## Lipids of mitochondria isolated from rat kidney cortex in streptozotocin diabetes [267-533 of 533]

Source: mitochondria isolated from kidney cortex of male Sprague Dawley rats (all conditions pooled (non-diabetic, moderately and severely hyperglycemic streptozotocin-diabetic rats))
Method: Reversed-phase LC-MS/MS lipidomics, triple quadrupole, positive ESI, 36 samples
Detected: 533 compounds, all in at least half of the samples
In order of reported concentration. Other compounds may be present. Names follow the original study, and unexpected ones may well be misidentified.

267. PA 36:2
268. PC O-40:7
269. SM 44:3;O2
270. SM 40:3
271. GM3 18:1;O2/24:0
272. CE 20:1
273. DG 18:1_18:3
274. CE 20:5
275. CE 24:1
276. PI 18:0_20:2
277. PC P-16:0/22:6
278. DG 18:1_22:5
279. LPE 17:0
280. LPC 22:5
281. SHexCer 18:1;O2/24:1;O
282. TG 52:5
283. Cer 18:2;O2/16:0
284. PI 17:0_18:1
285. TG 58:8
286. LPC P-16:0
287. CE 18:3
288. PI 18:1_18:2
289. Cer 18:2;O2/22:0
290. CE 20:2
291. SM 34:1;O2
292. SM 16:1;O2/24:1
293. Cer 18:1;O2/23:0
294. PE 15-MHDA_20:4
295. LPC 20:5
296. PE O-18:1/18:2
297. LPC 15:0
298. PE P-20:1/20:4
299. PC 40:7
300. DG 16:0_22:5
301. PE O-18:0/22:6
302. PC P-16:0/16:0
303. TG 50:4
304. PE P-18:0/20:3
305. LPC 17:0
306. TG O-52:2
307. LPC 18:3
308. TG O-54:3
309. PE P-15:0/20:4
310. PI 16:0_16:1
311. CE 20:0
312. Cer 18:1;O2/20:0
313. GM3 18:1;O2/20:0
314. CE 17:0
315. CE 22:6;O
316. CAR 16:0
317. TG 54:0
318. PE O-18:1/22:6
319. PC O-16:0/20:3
320. TG O-50:1
321. PC P-18:0/20:4
322. PC 14:0_20:4
323. SM 41:0;O2
324. Cer 18:1;O2/26:0
325. CE 24:0
326. PC 20:0_20:4
327. LPC 14:0
328. PC 32:2
329. PC O-18:1/18:2
330. PG 36:1
331. PC 18:0_22:4
332. Hex2Cer 18:1;O2/24:0
333. PE 36:0
334. CE 17:1
335. HexCer 18:1;O2/24:1
336. PC P-36:3
337. TG O-50:2
338. DG 18:2_22:6
339. Cer 18:0;O2/24:0
340. TG O-50:3
341. TG 54:7
342. LPC 20:1
343. PC P-17:0/20:4
344. PE P-20:0/18:1
345. PE P-16:0/18:3
346. PC O-18:0/20:4
347. PE O-16:0/22:4
348. SHexCer 18:1;O2/24:0
349. LPC 20:2
350. DG 14:0_18:2
351. SM 37:1;O2
352. PA 36:1
353. PC 16:1_18:2
354. CE 22:1
355. Cer 18:2;O2/26:0
356. PC P-16:0/20:5
357. DE 22:6
358. TG 56:9
359. GM3 18:1;O2/22:0
360. CAR 18:0
361. TG 58:9
362. SHexCer 18:1;O2/16:0
363. LPC 24:0
364. SM 18:2;O2/17:0
365. PI 20:0_20:4
366. LPC 22:4
367. Sphingadienine
368. HexCer 18:2;O2/24:0
369. TG O-52:1
370. PC 15:0_22:6
371. LPC P-18:1
372. CE 18:2;O
373. Cer 18:2;O2/23:0
374. TG O-52:0
375. PC O-18:0/22:6
376. PC 17:0_22:6
377. PE 15-MHDA_18:2
378. CE 22:0
379. PC 15:0_20:3
380. SM 16:1;O2/19:0
381. LPC 19:0
382. GM3 18:1;O2/16:0
383. TG O-54:4
384. Cer 18:1;O2/18:0
385. SM 35:2;O2
386. LPC 20:0
387. LPC 17:1
388. TG 58:10
389. PC O-36:5
390. PE O-36:5
391. GM3 18:1;O2/24:1
392. PE P-18:1/18:3
393. LPC 15-MHDA or LPC 17:0
394. HexCer 18:1;O2/22:0
395. LPC 26:0
396. PE P-15:0/22:6
397. PC P-18:1/22:6
398. PC P-18:1/18:1
399. PC 17:1_18:2
400. PE P-20:0/18:2
401. PE P-18:0/18:3
402. PE O-18:0/22:5
403. DE 20:4
404. PC 39:5
405. CE 16:2
406. TG O-54:2
407. PC P-15:0/20:4
408. Hex2Cer 18:1;O2/18:0
409. PC 15-MHDA_18:2
410. PE 15-MHDA_22:6
411. PI 17:0_18:2
412. PC O-18:1/18:1
413. PE 15-MHDA_18:1
414. PC O-40:5
415. PE P-20:0/22:6
416. PC P-16:0/16:1
417. PC 14:0_22:6
418. LPC O-18:0
419. SM 38:3;O2
420. PC O-34:4
421. PI 39:6
422. CAR 18:1
423. PE O-16:0/20:3
424. Hex2Cer 18:1;O2/16:0
425. LPC 20:4;O
426. PC P-18:0/22:5
427. Cer 18:0;O2/24:1
428. PC 15-MHDA_18:1
429. DE 18:1
430. HexCer 18:1;O2/18:0
431. HexCer 18:1;O2/20:0
432. PC P-18:0/18:2
433. Cer 18:0;O2/22:0
434. PC 34:2;O
435. PC P-18:0/22:6
436. Cer 18:2;O2/18:0
437. Cer 17:1;O2/24:0
438. PC P-16:0/18:3
439. Hex2Cer 18:1;O2/22:0
440. LPC 22:0
441. Cer 18:1;O/24:0
442. Cer 19:1;O2/24:0
443. Cer 18:0;O2/16:0
444. Cer 20:1;O2/22:0
445. DE 20:5
446. LPC P-18:0
447. PC O-16:0/18:0
448. PC O-35:4
449. DE 18:2
450. Hex2Cer 18:1;O2/24:1
451. PC 28:0
452. PC O-18:0/18:1
453. Cer 18:1;O2/17:0
454. DE 16:0
455. Sph 16:1;O2
456. Cer 18:1;O2/21:0
457. Cer 20:1;O2/24:0
458. LPC 22:1
459. LPC 15-MHDA
460. SM 18:2;O2/18:1
461. PC 15-MHDA_22:6
462. LPE P-20:0
463. GM3 18:1;O2/18:0
464. PC O-18:0/18:2
465. PC 36:6
466. PC O-32:1
467. PC O-36:0
468. Cer 17:1;O2/24:1
469. PC 44:12
470. PE P-20:1/22:6
471. SM 18:2;O2/14:0
472. Cer 17:1;O2/16:0
473. PC O-32:2
474. Cer 16:1;O2/24:0
475. LPC 18:2;O
476. SM 37:2;O2
477. Hex2Cer 18:1;O2/20:0
478. PIP 38:4
479. LPC P-17:0
480. CAR 14:0
481. PA 40:6
482. Cer 18:1;O2/14:0
483. SM 17:1;O2/14:0
484. Cer 20:1;O2/24:1
485. Cer 18:2;O2/20:0
486. Cer 18:0;O2/20:0
487. PC P-20:0/20:4
488. Cer 16:1;O2/16:0
489. LPC 19:1
490. PC P-35:2
491. PC 36:4;O
492. PC O-35:2
493. SM 34:3;O2
494. HexCer 18:2;O2/20:0
495. Cer 19:1;O2/24:1
496. HexCer 18:2;O2/22:0
497. PC 34:5
498. Cer 17:1;O2/18:0
499. Hex3Cer 18:1;O2/24:0
500. Cer 20:1;O2/23:0
501. PC 35:5
502. CAR 17:0
503. LPC 22:6;O
504. Cer 20:1;O2/26:0
505. Cer 18:0;O/24:0
506. LPC O-20:0
507. CAR 18:2
508. Cer 17:1;O2/22:0
509. PI 37:6
510. Cer 19:1;O2/23:0
511. Cer 18:1;O/24:1
512. SM 18:0;O2/14:0
513. Cer 19:1;O2/26:0
514. LPC O-22:0
515. CAR 16:1
516. CAR 15:0
517. Cer 17:1;O2/23:0
518. Cer 16:1;O2/22:0
519. PC P-16:0/14:0
520. CAR 12:0
521. Cer 19:1;O2/22:0
522. CAR 14:1
523. LPC O-20:1
524. LPC O-24:0
525. LPC O-24:1
526. CerP 18:1;O2/16:0
527. LPC O-22:1
528. Cer 18:2;O2/17:0
529. Hex3Cer 18:1;O2/20:0
530. LPC O-24:2
531. LPC P-20:0
532. Cer 18:0;O/23:0
533. PC 36:0